Title: Compounds identified in solid-phase-extracted dissolved organic matter from Hawaiian coastal seawater (MBHUI survey)

Coastal seawater collected around Hawaii in 2019 was filtered, and its dissolved organic matter was concentrated on PPL, a styrene-divinylbenzene sorbent that retains a broad range of polar and nonpolar organic molecules. The extracts were analysed by untargeted LC-MS/MS, and compounds were named by matching their fragment spectra to public reference libraries. Only a small fraction of marine dissolved organic matter can be matched this way, so the list covers only a few recognisable molecules.

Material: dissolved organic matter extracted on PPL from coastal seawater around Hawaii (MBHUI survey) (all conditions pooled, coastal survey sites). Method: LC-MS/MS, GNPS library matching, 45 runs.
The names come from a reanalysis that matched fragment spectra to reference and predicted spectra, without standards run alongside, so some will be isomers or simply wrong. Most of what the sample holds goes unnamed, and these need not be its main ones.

compound	runs found in
Dihydroactinidiolide	30/45
Loliolide	25/45
Glycyl-phenylalanine	3/45

Loliolide and dihydroactinidiolide are both breakdown products of carotenoids such as the diatom and brown-algal pigment fucoxanthin, and they are commonly reported in seawater organic matter. Glycyl-phenylalanine is a dipeptide that is probably a product of protein degradation.